== caf-17 – Iron-sulfur cluster assembly factor IBA57 homolog, mitochondrial, Neurospora crassa ==

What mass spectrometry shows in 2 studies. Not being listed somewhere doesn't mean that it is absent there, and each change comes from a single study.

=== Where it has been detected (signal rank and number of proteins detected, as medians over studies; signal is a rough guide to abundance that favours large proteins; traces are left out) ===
• cultured cells  rank 2200 of 3600 (1 study)
• mycelium  rank 2400 of 3600 (1 study)
• conidia  rank 2400 of 3600 (1 study)